# Rattus norvegicus Agfg1 – Arf-GAP domain and FG repeat-containing protein 1 [Q4KLH5]

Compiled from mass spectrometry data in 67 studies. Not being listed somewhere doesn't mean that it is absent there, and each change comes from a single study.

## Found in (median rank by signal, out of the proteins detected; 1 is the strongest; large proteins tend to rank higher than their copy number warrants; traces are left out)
  bone marrow mesenchymal stromal cells | #530 of 7300 (1 study)
  cultured neuronal cells | #890 of 6300 (1 study)
  spermatids | #940 of 4200 (1 study)
  INS-1E cells | #1300 of 6300 (2 studies, 1300 to 1400)
  INS-1 cells | #1200 of 5000 (1 study)
  NR8383 cells | #1300 of 6000 (1 study)
  spermatocytes | #1100 of 4300 (1 study)
  oligodendrocyte precursor cells | #1000 of 3400 (1 study)
  lateral septum | #1100 of 3800 (1 study)
  cerebellar white matter | #1300 of 4900 (1 study)
  PC12 cells | #1200 of 3600 (3 studies, 660 to 1200)
  medial prefrontal cortex | #1300 of 4500 (1 study)
  frontal cortex | #1500 of 5800 (2 studies, 1300 to 1700)
  spinal cord | #1600 of 6200 (3 studies, 1500 to 3200)
  cerebellum molecular layer | #1500 of 5100 (1 study)
  cortical neurons | #1400 of 4700 (1 study)
  spleen | #1100 of 2600 (1 study)
  visual cortex | #940 of 1900 (1 study)
  cardiomyocytes | #1200 of 3000 (3 studies, 760 to 1600)
  primitive heart tube | #1900 of 7100 (1 study)
  cardiac fibroblasts | #1300 of 2800 (1 study)
  medial amygdala | #1600 of 4500 (1 study)
  left atrium | #1900 of 5600 (1 study)
  heart primordium | #2100 of 7200 (1 study)
  right atrium | #1900 of 5700 (1 study)
  astrocytes | #1600 of 3700 (1 study)
  thymus | #1600 of 3800 (1 study)
  glomerulus | #2100 of 6200 (1 study)
  lung | #2000 of 5100 (3 studies, 1100 to 2100)
  neurointermediate lobe of pituitary | #2500 of 7400 (2 studies, 1900 to 3100)
  testis | #1600 of 3000 (4 studies, 1000 to 1900)
  hippocampus | #2000 of 4400 (9 studies, middle half 1800 to 2100)
  Sertoli cells | #2000 of 4400 (1 study)
  brain | #1700 of 3200 (7 studies, 800 to 1900)
  right ventricle | #2200 of 5300 (1 study)
  INS-1 832/13 cells | #1700 of 3200 (1 study)
  neocortex | #1800 of 3300 (1 study)
  left ventricle | #2300 of 5400 (1 study)
  liver | #1900 of 3500 (5 studies, 1400 to 3000)
  trigeminal ganglion | #2200 of 4800 (1 study)
  kidney tubules | #2600 of 5900 (1 study)
  prostate | #2100 of 3900 (1 study)
  heart | #2300 of 4300 (8 studies, middle half 1900 to 2400)
  kidney | #3000 of 7300 (3 studies, 1800 to 3000)
  nucleus accumbens | #2700 of 5900 (2 studies, 2100 to 3400)
  cerebral cortex | #2400 of 3900 (1 study)
  atrial cardiomyocytes | #2600 of 4400 (1 study)

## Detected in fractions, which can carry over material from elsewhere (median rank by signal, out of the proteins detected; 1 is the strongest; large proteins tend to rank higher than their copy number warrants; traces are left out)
  INS-1E cells, cytoplasm | #1100 of 6800 (1 study)
  INS-1E cells, nucleus | #1300 of 9300 (1 study)
  cultured neuronal cells, culture medium | #740 of 2900 (1 study)
  frontal cortex, synaptosomes | #1800 of 6700 (1 study)
  INS-1E cells, membranes | #2700 of 9300 (1 study)

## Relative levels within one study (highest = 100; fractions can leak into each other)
  testis 100, brain 81, lung 73, spleen 72, down to kidney 29
  testis 100, lung 82, kidney 29
  fractions of INS-1E cells: cytoplasm 100, nucleus 85, whole 61, membranes 22

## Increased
  membrane-enriched fraction of rat L6 myoblast cell line differentiated into myotubes; 3 days of differentiation vs undifferentiated myoblasts: 1.4x (n=3)
  membrane-enriched fraction of rat L6 myoblast cell line differentiated into myotubes; 7-day myotubes vs undifferentiated myoblasts: 1.4x (n=3)

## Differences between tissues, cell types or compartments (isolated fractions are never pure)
  Rattus norvegicus INS-1E cells; membrane fraction vs total lysate: 3.4x lower (n=3)
  Rattus norvegicus; kidney vs lung: 2.3x lower (n=8, technical repeats)
  Rattus norvegicus; liver vs brain: 2.9x lower (n=8, technical repeats)
  Rattus norvegicus; lung vs kidney: 2.6x higher (n=4)
  Rattus norvegicus; testis vs kidney: 3.5x higher (n=4)
  Rattus norvegicus; testis vs liver: 2.7x higher (n=3)

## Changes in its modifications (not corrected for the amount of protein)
  S181 phosphorylation (Q4KLH5): differentiated rat L6 myotubes; DNP vs untreated: 2x lower (n=4)
  S181 phosphorylation (Q4KLH5): differentiated rat L6 myotubes; aripiprazole vs untreated: 1.6x lower (n=4)
  S181 phosphorylation (Q4KLH5): differentiated rat L6 myotubes; hyperosmotic stress vs untreated: 1.8x lower (n=3)
  S293 phosphorylation (Q4KLH5): differentiated rat L6 myotubes; hyperosmotic stress vs untreated: 1.6x higher (n=3)
  S298 phosphorylation (Q4KLH5): differentiated rat L6 myotubes; DNP vs untreated: quantified only in DNP (n=4)
  T177 phosphorylation (Q4KLH5): differentiated rat L6 myotubes; DNP vs untreated: 2.1x lower (n=4)
  T177 phosphorylation (Q4KLH5): differentiated rat L6 myotubes; aripiprazole vs untreated: 1.6x lower (n=4)
  T177 phosphorylation (Q4KLH5): differentiated rat L6 myotubes; hyperosmotic stress vs untreated: 1.7x lower (n=3)